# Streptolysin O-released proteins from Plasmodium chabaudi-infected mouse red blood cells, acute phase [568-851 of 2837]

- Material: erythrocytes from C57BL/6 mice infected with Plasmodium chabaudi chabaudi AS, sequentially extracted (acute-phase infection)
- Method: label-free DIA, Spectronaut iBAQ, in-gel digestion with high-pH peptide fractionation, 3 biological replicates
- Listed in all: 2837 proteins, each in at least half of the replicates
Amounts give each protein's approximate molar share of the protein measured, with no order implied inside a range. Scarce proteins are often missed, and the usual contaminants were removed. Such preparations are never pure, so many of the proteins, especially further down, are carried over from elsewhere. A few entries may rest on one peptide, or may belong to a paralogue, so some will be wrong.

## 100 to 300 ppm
- Acat2 – Acetyl-CoA acetyltransferase, cytosolic from Mus musculus — annotated in: cytoplasm and cytosol
- Ahsa1 – Activator of 90 kDa heat shock protein ATPase homolog 1 from Mus musculus — annotated in: cytoplasm and cytosol
- Arf5 – ADP-ribosylation factor 5 from Mus musculus — annotated in: Golgi and cytoplasm
- Arpc1a – Actin-related protein 2/3 complex subunit 1A from Mus musculus — annotated in: cytoplasm and cytoskeleton
- Bag2 – BAG family molecular chaperone regulator 2 from Mus musculus
- Bin2 – Bridging integrator 2 from Mus musculus — annotated in: cytoplasm and cell projection
- Calr – Calreticulin from Mus musculus — annotated in: endoplasmic reticulum and cytoplasm
- Carm1 – Histone-arginine methyltransferase CARM1 from Mus musculus — annotated in: nucleus and cytoplasm
- Cdc37 – Hsp90 co-chaperone Cdc37 from Mus musculus — annotated in: cytoplasm
- Cpne1 – Copine-1 from Mus musculus — annotated in: nucleus and cytoplasm
- Csnk1a1 – Casein kinase I isoform alpha from Mus musculus — annotated in: cytoplasm and cytoskeleton
- Cyrib – CYFIP-related Rac1 interactor B from Mus musculus — annotated in: membrane and mitochondrion
- Dcun1d1 – DCN1-like protein 1 from Mus musculus — annotated in: nucleus and cytoplasm
- Dnm2 – Dynamin-2 from Mus musculus — annotated in: cytoplasm and cytoskeleton
- Eif3e – Eukaryotic translation initiation factor 3 subunit E from Mus musculus — annotated in: cytoplasm and nucleus
- Erlin2 – Erlin-2 from Mus musculus — annotated in: endoplasmic reticulum
- Etf1 – Eukaryotic peptide chain release factor subunit 1 from Mus musculus — annotated in: cytoplasm
- Exoc3l4 – Exocyst complex component 3-like protein 4 from Mus musculus
- Fech – Ferrochelatase, mitochondrial from Mus musculus — annotated in: mitochondrion
- Fth1 – Ferritin heavy chain from Mus musculus — annotated in: cytoplasm and cytoplasmic vesicle
- Gart – Trifunctional purine biosynthetic protein adenosine-3 from Mus musculus
- Got2 – Aspartate aminotransferase, mitochondrial from Mus musculus — annotated in: mitochondrion and cell membrane
- Gstm5 – Glutathione S-transferase Mu 5 from Mus musculus — annotated in: cytoplasm
- Hspd1 – 60 kDa heat shock protein, mitochondrial from Mus musculus — annotated in: mitochondrion
- Iars1 – Isoleucine--tRNA ligase, cytoplasmic from Mus musculus — annotated in: cytoplasm and cytosol
- Lars1 – Leucine--tRNA ligase, cytoplasmic from Mus musculus — annotated in: cytoplasm
- Lyz1 – Lysozyme C-1 from Mus musculus — annotated in: secreted
- Mdp1 – Magnesium-dependent phosphatase 1 from Mus musculus
- Msn – Moesin from Mus musculus — annotated in: cell membrane and cytoplasm
- Mtap – S-methyl-5'-thioadenosine phosphorylase from Mus musculus — annotated in: cytoplasm and nucleus
- Nampt – Nicotinamide phosphoribosyltransferase from Mus musculus — annotated in: nucleus and cytoplasm
- Napa – Alpha-soluble NSF attachment protein from Mus musculus — annotated in: cell membrane
- Naprt – Nicotinate phosphoribosyltransferase from Mus musculus — annotated in: cytoplasm and cytosol
- Nif3l1 – NIF3-like protein 1 from Mus musculus — annotated in: cytoplasm and nucleus
- Ostf1 – Osteoclast-stimulating factor 1 from Mus musculus — annotated in: cytoplasm
- Oxsr1 – Serine/threonine-protein kinase OSR1 from Mus musculus — annotated in: cytoplasm
- P4hb – Protein disulfide-isomerase from Mus musculus — annotated in: endoplasmic reticulum and melanosome
- Paics – Bifunctional phosphoribosylaminoimidazole carboxylase/phosphoribosylaminoimidazole succinocarboxamide synthetase from Mus musculus
- PCHAS_0101700 – MYND-type zinc finger protein, putative from Plasmodium chabaudi
- PCHAS_0104500 – RNA-binding protein, putative from Plasmodium chabaudi
- PCHAS_0106000 – coatomer alpha subunit, putative from Plasmodium chabaudi
- PCHAS_0111000 – eukaryotic translation initiation factor 3 subunit L, putative from Plasmodium chabaudi
- PCHAS_0201900 – selenocysteine-specific elongation factor, putative from Plasmodium chabaudi
- PCHAS_0304500 – aspartate aminotransferase, putative from Plasmodium chabaudi
- PCHAS_0307100 – serine repeat antigen 3, putative from Plasmodium chabaudi
- PCHAS_0308700 – conserved protein, unknown function from Plasmodium chabaudi
- PCHAS_0313100 – protein transport protein SEC31, putative from Plasmodium chabaudi
- PCHAS_0316700 – thioesterase/thiol ester dehydrase-isomerase, putative from Plasmodium chabaudi
- PCHAS_0416400 – coatomer subunit beta, putative from Plasmodium chabaudi
- PCHAS_0418300 – GTPase-activating protein, putative from Plasmodium chabaudi
- PCHAS_0505900 – deoxyribose-phosphate aldolase, putative from Plasmodium chabaudi
- PCHAS_0705100 – coatomer subunit gamma, putative from Plasmodium chabaudi
- PCHAS_0726500 – coatomer subunit zeta, putative from Plasmodium chabaudi
- PCHAS_0905800 – succinyl-CoA synthetase alpha subunit, putative from Plasmodium chabaudi
- PCHAS_0910400 – glyoxalase I, putative from Plasmodium chabaudi
- PCHAS_1022900 – conserved Plasmodium protein, unknown function from Plasmodium chabaudi
- PCHAS_1023600 – glycine--tRNA ligase, putative from Plasmodium chabaudi
- PCHAS_1024300 – eukaryotic translation initiation factor 3 subunit H, putative from Plasmodium chabaudi
- PCHAS_1032900 – rhoptry-associated protein 1, putative from Plasmodium chabaudi
- PCHAS_1033100 – CTP synthase, putative from Plasmodium chabaudi
- PCHAS_1036700 – glycerophosphodiester phosphodiesterase, putative from Plasmodium chabaudi
- PCHAS_1146300 – fam-a protein from Plasmodium chabaudi
- PCHAS_1304500 – trailer hitch homolog, putative from Plasmodium chabaudi
- PCHAS_1351200 – glutamine--tRNA ligase, putative from Plasmodium chabaudi
- PCHAS_1401200 – fam-a protein from Plasmodium chabaudi
- PCHAS_1436700 – clathrin heavy chain, putative from Plasmodium chabaudi
- Pfas – Phosphoribosylformylglycinamidine synthase from Mus musculus — annotated in: cytoplasm
- Prep – Prolyl endopeptidase from Mus musculus — annotated in: cytoplasm
- Prpsap1 – Phosphoribosyl pyrophosphate synthase-associated protein 1 from Mus musculus
- Pycr3 – Pyrroline-5-carboxylate reductase 3 from Mus musculus — annotated in: cytoplasm
- Rab11b – Ras-related protein Rab-11B from Mus musculus — annotated in: recycling endosome membrane and cytoplasmic vesicle
- Rab5a – Ras-related protein Rab-5A from Mus musculus — annotated in: cell membrane and early endosome membrane
- Rab6a – Ras-related protein Rab-6A from Mus musculus — annotated in: Golgi and cytoplasmic vesicle
- Rnf123 – E3 ubiquitin-protein ligase RNF123 from Mus musculus — annotated in: cytoplasm
- Rpl23 – Large ribosomal subunit protein uL14 from Mus musculus — annotated in: cytoplasm
- Rpl24 – Large ribosomal subunit protein eL24 from Mus musculus — annotated in: cytoplasm
- Rpl32 – Large ribosomal subunit protein eL32 from Mus musculus — annotated in: cytoplasm
- Rpl36 – Large ribosomal subunit protein eL36 from Mus musculus — annotated in: cytoplasm and cytosol
- Ruvbl1 – RuvB-like 1 from Mus musculus — annotated in: nucleus and nucleoplasm
- Ruvbl2 – RuvB-like 2 from Mus musculus — annotated in: nucleus and nucleoplasm
- Sars1 – Serine--tRNA ligase, cytoplasmic from Mus musculus — annotated in: cytoplasm and nucleus
- Slfn14 – Protein SLFN14 from Mus musculus — annotated in: nucleus
- Snx15 – Sorting nexin-15 from Mus musculus — annotated in: cytoplasm and membrane
- Tmod1 – Tropomodulin-1 from Mus musculus — annotated in: cytoplasm and cytoskeleton
- Tpm3 – Tropomyosin alpha-3 chain from Mus musculus — annotated in: cytoplasm and cytoskeleton
- Vta1 – Vacuolar protein sorting-associated protein VTA1 homolog from Mus musculus — annotated in: cytoplasm and endosome membrane
- Wars1 – Tryptophan--tRNA ligase, cytoplasmic from Mus musculus — annotated in: cytoplasm
- Wdr77 – Methylosome protein WDR77 from Mus musculus — annotated in: nucleus and cytoplasm

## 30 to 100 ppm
- Abce1 – ATP-binding cassette sub-family E member 1 from Mus musculus — annotated in: cytoplasm and mitochondrion
- Aco2 – Aconitate hydratase, mitochondrial from Mus musculus — annotated in: mitochondrion
- Actn1 – Alpha-actinin-1 from Mus musculus — annotated in: cytoplasm and cytoskeleton
- Adissp – Adipose-secreted signaling protein from Mus musculus — annotated in: secreted
- Adrm1 – Proteasomal ubiquitin receptor ADRM1 from Mus musculus — annotated in: cytoplasm and nucleus
- Ago2 – Protein argonaute-2 from Mus musculus — annotated in: cytoplasm and p-body
- Aimp1 – Aminoacyl tRNA synthase complex-interacting multifunctional protein 1 from Mus musculus — annotated in: nucleus and cytoplasm
- Ak2 – Adenylate kinase 2, mitochondrial from Mus musculus — annotated in: mitochondrion
- Akr7a2 – Aflatoxin B1 aldehyde reductase member 2 from Mus musculus — annotated in: mitochondrion and Golgi
- Aldh16a1 – Aldehyde dehydrogenase family 16 member A1 from Mus musculus
- Ap2a1 – AP-2 complex subunit alpha-1 from Mus musculus — annotated in: cell membrane and membrane
- Ap2a2 – AP-2 complex subunit alpha-2 from Mus musculus — annotated in: cell membrane and membrane
- Ap2m1 – AP-2 complex subunit mu from Mus musculus — annotated in: cell membrane and membrane
- Ap2s1 – AP-2 complex subunit sigma from Mus musculus — annotated in: cell membrane and membrane
- Apip – Methylthioribulose-1-phosphate dehydratase from Mus musculus — annotated in: cytoplasm
- Aprt – Adenine phosphoribosyltransferase from Mus musculus — annotated in: cytoplasm
- Arhgap1 – Rho GTPase-activating protein 1 from Mus musculus — annotated in: cytoplasm
- Arhgdib – Rho GDP-dissociation inhibitor 2 from Mus musculus — annotated in: cytoplasm and cytosol
- Arrb1 – Beta-arrestin-1 from Mus musculus — annotated in: cytoplasm and nucleus
- Atp13a1 – Endoplasmic reticulum transmembrane helix translocase from Mus musculus — annotated in: endoplasmic reticulum
- Atp5po – ATP synthase peripheral stalk subunit OSCP, mitochondrial from Mus musculus — annotated in: mitochondrion
- Atp6v1e1 – V-type proton ATPase subunit E 1 from Mus musculus — annotated in: apical cell membrane and cytoplasmic vesicle
- C4bpa – C4b-binding protein from Mus musculus — annotated in: secreted
- Capg – Macrophage-capping protein from Mus musculus — annotated in: nucleus and cytoplasm
- Capza2 – F-actin-capping protein subunit alpha-2 from Mus musculus
- Cdc42 – Cell division control protein 42 homolog from Mus musculus — annotated in: cell membrane and midbody
- Clta – Clathrin light chain A from Mus musculus — annotated in: cytoplasmic vesicle membrane and membrane
- Col1a1 – Collagen alpha-1(I) chain from Mus musculus — annotated in: secreted and extracellular space
- Comt – Catechol O-methyltransferase from Mus musculus — annotated in: cytoplasm and cell membrane
- Cops3 – COP9 signalosome complex subunit 3 from Mus musculus — annotated in: cytoplasm and nucleus
- Cops5 – COP9 signalosome complex subunit 5 from Mus musculus — annotated in: cytoplasm and cytosol
- Coro1b – Coronin-1B from Mus musculus — annotated in: cytoplasm and cytoskeleton
- Cps1 – Carbamoyl-phosphate synthase [ammonia], mitochondrial from Mus musculus — annotated in: mitochondrion and nucleus
- Crip2 – Cysteine-rich protein 2 from Mus musculus
- Crkl – Crk-like protein from Mus musculus
- Crlf3 – Cytokine receptor-like factor 3 from Mus musculus — annotated in: cytoplasm
- Cs – Citrate synthase, mitochondrial from Mus musculus — annotated in: mitochondrion
- Ctsd – Cathepsin D from Mus musculus — annotated in: lysosome and melanosome
- Cul1 – Cullin-1 from Mus musculus
- Cul3 – Cullin-3 from Mus musculus — annotated in: nucleus and Golgi
- Dazap1 – DAZ-associated protein 1 from Mus musculus — annotated in: cytoplasm and nucleus
- Ddb1 – DNA damage-binding protein 1 from Mus musculus — annotated in: cytoplasm and nucleus
- Dera – Deoxyribose-phosphate aldolase from Mus musculus — annotated in: cytoplasm and cytoplasmic granule
- Dnajb1 – DnaJ homolog subfamily B member 1 from Mus musculus — annotated in: cytoplasm and nucleus
- Dnajb4 – DnaJ homolog subfamily B member 4 from Mus musculus — annotated in: cytoplasm and cell membrane
- Dpp3 – Dipeptidyl peptidase 3 from Mus musculus — annotated in: cytoplasm and cytosol
- Ehd1 – EH domain-containing protein 1 from Mus musculus — annotated in: recycling endosome membrane and early endosome membrane
- Eif2a – Eukaryotic translation initiation factor 2A from Mus musculus
- Eif2s2 – Eukaryotic translation initiation factor 2 subunit 2 from Mus musculus — annotated in: cytoplasm and cytosol
- Eif3g – Eukaryotic translation initiation factor 3 subunit G from Mus musculus — annotated in: cytoplasm and nucleus
- Eif3m – Eukaryotic translation initiation factor 3 subunit M from Mus musculus — annotated in: cytoplasm
- Eprs1 – Bifunctional glutamate/proline--tRNA ligase from Mus musculus — annotated in: cytoplasm and cytosol
- Eps15 – Epidermal growth factor receptor substrate 15 from Mus musculus — annotated in: cytoplasm and cell membrane
- Erp29 – Endoplasmic reticulum resident protein 29 from Mus musculus — annotated in: endoplasmic reticulum and melanosome
- Ezr – Ezrin from Mus musculus — annotated in: apical cell membrane and cell projection
- Fabp5 – Fatty acid-binding protein 5 from Mus musculus — annotated in: cytoplasm and nucleus
- Faf1 – FAS-associated factor 1 from Mus musculus — annotated in: nucleus
- Farsa – Phenylalanine--tRNA ligase alpha subunit from Mus musculus — annotated in: cytoplasm
- Farsb – Phenylalanine--tRNA ligase beta subunit from Mus musculus — annotated in: cytoplasm
- Fasn – Fatty acid synthase from Mus musculus — annotated in: cytoplasm and melanosome
- Fbxo7 – F-box only protein 7 from Mus musculus — annotated in: cytoplasm and nucleus
- Fn3k – Fructosamine-3-kinase from Mus musculus
- Galk1 – Galactokinase from Mus musculus
- Gfus – GDP-L-fucose synthase from Mus musculus
- Glul – Glutamine synthetase from Mus musculus — annotated in: cytoplasm and cytosol
- Gmfb – Glia maturation factor beta from Mus musculus
- Gmpr2 – GMP reductase 2 from Mus musculus
- Gnai2 – Guanine nucleotide-binding protein G(i) subunit alpha-2 from Mus musculus — annotated in: cytoplasm and cytoskeleton
- Gp5 – Platelet glycoprotein V from Mus musculus — annotated in: membrane
- Gsn – Gelsolin from Mus musculus — annotated in: cytoplasm and cytoskeleton
- Gspt1 – Eukaryotic peptide chain release factor GTP-binding subunit ERF3A from Mus musculus
- Gss – Glutathione synthetase from Mus musculus
- Gstt1 – Glutathione S-transferase theta-1 from Mus musculus — annotated in: cytoplasm and nucleus
- H4c1 – Histone H4 from Mus musculus — annotated in: nucleus and chromosome
- Hdhd2 – Haloacid dehalogenase-like hydrolase domain-containing protein 2 from Mus musculus
- Hectd1 – E3 ubiquitin-protein ligase HECTD1 from Mus musculus
- Hk1 – Hexokinase-1 from Mus musculus — annotated in: mitochondrion and cytoplasm
- Hnrnpf – Heterogeneous nuclear ribonucleoprotein F from Mus musculus — annotated in: nucleus and nucleoplasm
- Hnrnph1 – Heterogeneous nuclear ribonucleoprotein H from Mus musculus — annotated in: nucleus and nucleoplasm
- Hspa2 – Heat shock-related 70 kDa protein 2 from Mus musculus — annotated in: cytoplasm and cytoskeleton
- Hsph1 – Heat shock protein 105 kDa from Mus musculus — annotated in: cytoplasm and nucleus
- Idi1 – Isopentenyl-diphosphate Delta-isomerase 1 from Mus musculus — annotated in: peroxisome
- Ilk – Scaffold protein ILK from Mus musculus — annotated in: cell junction and focal adhesion
- Ipo7 – Importin-7 from Mus musculus — annotated in: cytoplasm and nucleus
- Ipo9 – Importin-9 from Mus musculus — annotated in: cytoplasm and nucleus
- Mars1 – Methionine--tRNA ligase, cytoplasmic from Mus musculus — annotated in: cytoplasm and cytosol
- Mccc1 – Methylcrotonoyl-CoA carboxylase subunit alpha, mitochondrial from Mus musculus — annotated in: mitochondrion
- Myl12b – Myosin regulatory light chain 12B from Mus musculus
- Nanp – N-acylneuraminate-9-phosphatase from Mus musculus
- Naxd – ATP-dependent (S)-NAD(P)H-hydrate dehydratase from Mus musculus — annotated in: mitochondrion
- Naxe – NAD(P)H-hydrate epimerase from Mus musculus — annotated in: mitochondrion and secreted
- Necap2 – Adaptin ear-binding coat-associated protein 2 from Mus musculus — annotated in: cytoplasmic vesicle and clathrin-coated vesicle membrane
- Npepps – Puromycin-sensitive aminopeptidase from Mus musculus — annotated in: cytoplasm and cytosol
- Nqo2 – Ribosyldihydronicotinamide dehydrogenase [quinone] from Mus musculus — annotated in: cytoplasm
- Nudcd2 – NudC domain-containing protein 2 from Mus musculus — annotated in: chromosome and centromere
- Nudt19 – Acyl-coenzyme A diphosphatase NUDT19 from Mus musculus — annotated in: peroxisome
- Otub2 – Ubiquitin thioesterase OTUB2 from Mus musculus
- Parvb – Beta-parvin from Mus musculus — annotated in: cell junction and focal adhesion
- PC000665.03.0 – ATPase ASNA1 homolog from Plasmodium chabaudi — annotated in: cytoplasm and endoplasmic reticulum
- PCHAS_0106200 – translation initiation factor IF-2, putative from Plasmodium chabaudi
- PCHAS_0200700 – UMP-CMP kinase, putative from Plasmodium chabaudi
- PCHAS_0202200 – phenylalanine--tRNA ligase alpha subunit, putative from Plasmodium chabaudi
- PCHAS_0202600 – tubulin-specific chaperone a, putative from Plasmodium chabaudi
- PCHAS_0306500 – adenylosuccinate lyase, putative from Plasmodium chabaudi
- PCHAS_0407600 – activator of Hsp90 ATPase, putative from Plasmodium chabaudi
- PCHAS_0409500 – eukaryotic translation initiation factor 3 subunit K, putative from Plasmodium chabaudi
- PCHAS_0507500 – orotidine 5'-phosphate decarboxylase, putative from Plasmodium chabaudi
- PCHAS_0607100 – eukaryotic translation initiation factor 5, putative from Plasmodium chabaudi
- PCHAS_0612100 – non-SERCA-type Ca2+ -transporting P-ATPase, putative from Plasmodium chabaudi
- PCHAS_0612200 – glutathione peroxidase-like thioredoxin peroxidase, putative from Plasmodium chabaudi
- PCHAS_0625300 – fam-a protein from Plasmodium chabaudi
- PCHAS_0719200 – 2-oxoglutarate dehydrogenase E1 component, putative from Plasmodium chabaudi
- PCHAS_0725000 – ubiquitin carboxyl-terminal hydrolase 13, putative from Plasmodium chabaudi
- PCHAS_0803700 – 40S ribosomal protein S29, putative from Plasmodium chabaudi
- PCHAS_0811900 – selenide water dikinase, putative from Plasmodium chabaudi
- PCHAS_0833900 – importin alpha re-exporter, putative from Plasmodium chabaudi
- PCHAS_0901400 – phenylalanine--tRNA ligase beta subunit, putative from Plasmodium chabaudi
- PCHAS_0903000 – translocon component PTEX88, putative from Plasmodium chabaudi
- PCHAS_0907100 – RNA-binding protein, putative from Plasmodium chabaudi
- PCHAS_0913400 – ubiquitin carboxyl-terminal hydrolase UCH54, putative from Plasmodium chabaudi
- PCHAS_0914700 – nucleolar protein 56, putative from Plasmodium chabaudi
- PCHAS_0924300 – prefoldin subunit 5, putative from Plasmodium chabaudi
- PCHAS_0928300 – conserved oligomeric Golgi complex subunit 2, putative from Plasmodium chabaudi
- PCHAS_1012200 – DNA topoisomerase 2, putative from Plasmodium chabaudi
- PCHAS_1015700 – coatomer subunit beta, putative from Plasmodium chabaudi
- PCHAS_1018700 – phosphoenolpyruvate carboxylase, putative from Plasmodium chabaudi
- PCHAS_1020500 – conserved Plasmodium protein, unknown function from Plasmodium chabaudi
- PCHAS_1126000 – acetyl-CoA synthetase, putative from Plasmodium chabaudi
- PCHAS_1142300 – conserved protein, unknown function from Plasmodium chabaudi
- PCHAS_1146900 – fam-a protein from Plasmodium chabaudi
- PCHAS_1200900 – fam-a protein from Plasmodium chabaudi
- PCHAS_1201300 – Plasmodium exported protein, unknown function from Plasmodium chabaudi
- PCHAS_1228900 – glutamate dehydrogenase, putative from Plasmodium chabaudi
- PCHAS_1231400 – pyridoxal kinase, putative from Plasmodium chabaudi
- PCHAS_1242400 – ubiquitin carboxyl-terminal hydrolase 14, putative from Plasmodium chabaudi
- PCHAS_1313400 – M17 leucyl aminopeptidase, putative from Plasmodium chabaudi
- PCHAS_1320800 – glucose-6-phosphate dehydrogenase-6-phosphogluconolactonase, putative from Plasmodium chabaudi
- PCHAS_1326000 – ATP-dependent RNA helicase DBP5, putative from Plasmodium chabaudi
- PCHAS_1326300 – conserved protein, unknown function from Plasmodium chabaudi
- PCHAS_1345000 – lactate dehydrogenase, putative from Plasmodium chabaudi
- PCHAS_1346200 – translation initiation factor eIF-2B subunit gamma, putative from Plasmodium chabaudi
- PCHAS_1359800 – aconitate hydratase, putative from Plasmodium chabaudi
- PCHAS_1361800 – endoplasmic reticulum chaperone GRP170, putative from Plasmodium chabaudi
- PCHAS_1366500 – nucleoside diphosphate hydrolase, putative from Plasmodium chabaudi
- PCHAS_1368500 – conserved protein, unknown function from Plasmodium chabaudi
- PCHAS_1413200 – eukaryotic translation initation factor 4 gamma, putative from Plasmodium chabaudi
- PCHAS_1414000 – Maf-like protein, putative from Plasmodium chabaudi
- PCHAS_1417700 – zinc finger protein, putative from Plasmodium chabaudi
- PCHAS_1435500 – PPPDE peptidase domain-containing protein, putative from Plasmodium chabaudi
- PCHAS_1448700 – asparagine-rich protein, putative from Plasmodium chabaudi
- PCHAS_1451300 – microgamete surface protein MiGS, putative from Plasmodium chabaudi
- PCHAS_1468100 – cytoadherence linked asexual protein, putative from Plasmodium chabaudi
- Pdap1 – 28 kDa heat- and acid-stable phosphoprotein from Mus musculus
- Pdia6 – Protein disulfide-isomerase A6 from Mus musculus — annotated in: endoplasmic reticulum and cell membrane
- Pfkl – ATP-dependent 6-phosphofructokinase, liver type from Mus musculus — annotated in: cytoplasm
- Pfkm – ATP-dependent 6-phosphofructokinase, muscle type from Mus musculus — annotated in: cytoplasm and cell projection
- Pgm2l1 – Glucose 1,6-bisphosphate synthase from Mus musculus — annotated in: cytoplasm and cytosol
- Pip4k2a – Phosphatidylinositol 5-phosphate 4-kinase type-2 alpha from Mus musculus — annotated in: cell membrane and nucleus
- Pithd1 – PITH domain-containing protein 1 from Mus musculus — annotated in: cytoplasm
- Plaa – Phospholipase A-2-activating protein from Mus musculus — annotated in: nucleus and cytoplasm
- Ppp6r3 – Serine/threonine-protein phosphatase 6 regulatory subunit 3 from Mus musculus — annotated in: cytoplasm and nucleus
- Psmg2 – Proteasome assembly chaperone 2 from Mus musculus — annotated in: nucleus
- Ptgr2 – Prostaglandin reductase 2 from Mus musculus — annotated in: cytoplasm
- Pycard – Apoptosis-associated speck-like protein containing a CARD from Mus musculus — annotated in: cytoplasm and inflammasome
- Pygb – Glycogen phosphorylase, brain form from Mus musculus
- Qars1 – Glutamine--tRNA ligase from Mus musculus — annotated in: cytoplasm and cytosol
- Rab10 – Ras-related protein Rab-10 from Mus musculus — annotated in: cytoplasmic vesicle membrane and Golgi
- Rab1a – Ras-related protein Rab-1A from Mus musculus — annotated in: Golgi and endoplasmic reticulum
- Rab5c – Ras-related protein Rab-5C from Mus musculus — annotated in: cell membrane and early endosome membrane
- Rangap1 – Ran GTPase-activating protein 1 from Mus musculus — annotated in: cytoplasm and nucleus
- Rbm3 – RNA-binding protein 3 from Mus musculus — annotated in: nucleus and cytoplasm
- Rexo2 – Oligoribonuclease, mitochondrial from Mus musculus — annotated in: mitochondrion and cytoplasm
- Rpl11 – Large ribosomal subunit protein uL5 from Mus musculus — annotated in: nucleus and nucleolus
- Rpl29 – Large ribosomal subunit protein eL29 from Mus musculus — annotated in: cytoplasm
- Rpl36a – Large ribosomal subunit protein eL42 from Mus musculus — annotated in: cytoplasm
- Rpl8 – Large ribosomal subunit protein uL2 from Mus musculus — annotated in: cytoplasm
- Rps15a – Small ribosomal subunit protein uS8 from Mus musculus — annotated in: cytoplasm and nucleus
- Rps24 – Small ribosomal subunit protein eS24 from Mus musculus — annotated in: cytoplasm and nucleus
- Sdha – Succinate dehydrogenase [ubiquinone] flavoprotein subunit, mitochondrial from Mus musculus — annotated in: mitochondrion
- Serpina1b – Alpha-1-antitrypsin 1-2 from Mus musculus — annotated in: secreted
- Shmt2 – Serine hydroxymethyltransferase, mitochondrial from Mus musculus — annotated in: mitochondrion and cytoplasm
- Slc44a2 – Choline transporter-like protein 2 from Mus musculus — annotated in: cell membrane and mitochondrion
- Smap1 – Stromal membrane-associated protein 1 from Mus musculus — annotated in: cell membrane
- Sod2 – Superoxide dismutase [Mn], mitochondrial from Mus musculus — annotated in: mitochondrion
- Sphk1 – Sphingosine kinase 1 from Mus musculus — annotated in: cytoplasm and endosome membrane
- St13 – Hsc70-interacting protein from Mus musculus — annotated in: cytoplasm
- Susd2 – Sushi domain-containing protein 2 from Mus musculus — annotated in: cell membrane
- Tars1 – Threonine--tRNA ligase 1, cytoplasmic from Mus musculus — annotated in: cytoplasm
- Tbcel – Tubulin-specific chaperone cofactor E-like protein from Mus musculus — annotated in: cytoplasm and cytoskeleton
- Tcea1 – Transcription elongation factor A protein 1 from Mus musculus — annotated in: nucleus
- Ube2k – Ubiquitin-conjugating enzyme E2 K from Mus musculus — annotated in: cytoplasm
- Ubqln1 – Ubiquilin-1 from Mus musculus — annotated in: nucleus and cytoplasm
- Ufc1 – Ubiquitin-fold modifier-conjugating enzyme 1 from Mus musculus
- Wbp2 – WW domain-binding protein 2 from Mus musculus — annotated in: cytoplasm and nucleus
- Xpo1 – Exportin-1 from Mus musculus — annotated in: cytoplasm and nucleus
- Ybx1 – Y-box-binding protein 1 from Mus musculus — annotated in: cytoplasm and nucleus